**Atp8a2, Phospholipid-transporting ATPase IB in Mus musculus**

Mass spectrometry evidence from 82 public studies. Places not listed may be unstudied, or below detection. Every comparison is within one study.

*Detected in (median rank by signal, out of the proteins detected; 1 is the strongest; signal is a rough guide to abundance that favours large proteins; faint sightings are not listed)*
• mast cells | #1600 of 6600 (1 study)
• neural retina | #1600 of 6200 (2 studies, 1400 to 1800)
• lens fiber cells | #990 of 2300 (1 study)
• striatum | #2000 of 7800 (3 studies, 1800 to 3400)
• ventral tegmental area | #1400 of 3200 (1 study)
• thalamus | #2300 of 8800 (1 study)
• retina | #1700 of 4600 (8 studies, middle half 890 to 2200)
• hypothalamus | #3100 of 7100 (3 studies, 3000 to 3400)
• microglia | #3000 of 6700 (6 studies, 1200 to 4200)
• cultured hippocampal neurons | #2600 of 4400 (1 study)
• primary neurons | #3700 of 9200 (1 study)
• dentate gyrus | #2800 of 4700 (1 study)
• brain | #3500 of 6900 (17 studies, middle half 2400 to 3800)
• dorsal root ganglion | #3700 of 7900 (3 studies, 2500 to 4000)
• cortical neurons | #3800 of 7700 (2 studies, 3200 to 4400)
• prefrontal cortex | #3100 of 5100 (3 studies, 2700 to 3200)
• cerebellum | #3900 of 6600 (3 studies, 3500 to 4000)
• cerebral cortex | #4000 of 7100 (4 studies, 1700 to 4700)
• hippocampus | #3800 of 6200 (8 studies, middle half 3100 to 4000)
• sciatic nerve | #3800 of 5800 (2 studies, 3000 to 4600)
• hippocampal neurons | #4300 of 7300 (2 studies, 4200 to 4400)
• liver | #4800 of 8200 (2 studies, 2900 to 6800)
• cortex | #4400 of 6700 (1 study)
• kidney | #6900 of 11000 (1 study)

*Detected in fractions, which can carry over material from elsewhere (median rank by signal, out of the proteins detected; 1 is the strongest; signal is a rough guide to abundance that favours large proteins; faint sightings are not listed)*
• brain, membranes | #680 of 4300 (2 studies, 670 to 700)
• retina, membranes | #720 of 4200 (1 study)
• retina photoreceptor segments, photoreceptor segments | #790 of 3000 (1 study)
• cerebral cortex, synaptoneurosomes | #1400 of 8600 (1 study)
• striatum, synaptosomes | #1500 of 7800 (1 study)

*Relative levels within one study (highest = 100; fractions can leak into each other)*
• brain 100, liver 29, kidney 27
• dorsal spinal cord 100, dorsal root ganglion 77, sciatic nerve 45
• tectum 100, striatum 75, septum 63, olfactory bulb 61, down to cerebellum 49

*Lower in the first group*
• wild-type C. rodentium-attached cells (6 dpi) vs uninfected, in EpCAM+ colonic epithelial cells sorted from distal colon of C57BL/6 mice: 1.3-fold (n=3)
• IL-4 vs untreated, in cultured primary mouse mast cells: 1.8-fold (n=4)
• IL-4 and IL-33 vs untreated, in cultured primary mouse mast cells: 1.7-fold (n=4)
• APP NL-G-F knock-in vs wild type, 12 months old, in CD11b-positive microglia isolated from cerebrum of mice: 1.7-fold (n=3)

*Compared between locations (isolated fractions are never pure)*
• GFP-positive interneurons vs GFP-negative cells, both sham, in Mus musculus: 4.3-fold higher (n=6)
• cranial vs spinal motor neurons, both untreated at 0 h, in Mus musculus: 1.7-fold higher (n=2)
• kidney vs brain, in Mus musculus: 3.7-fold lower (n=2)
• liver vs brain, in Mus musculus: 3.5-fold lower (n=2)
• outer nuclear layer vs photoreceptor segments, in control mice, in Mus musculus: 30-fold lower (n=6)

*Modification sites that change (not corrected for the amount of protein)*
• S1082 phosphorylation (P98200): high KCl (56 mM, 5 min) vs low KCl (5.6 mM, 5 min), in cultured hippocampal neurons from mouse embryos (DIV21): 2.3-fold higher (n=4)
• S6 phosphorylation (P98200): 32 °C vs 37 °C, both in 350 mOsm/l medium, in quiescent primary lung fibroblasts from mice, grown to confluence in culture: 1.8-fold higher (n=2)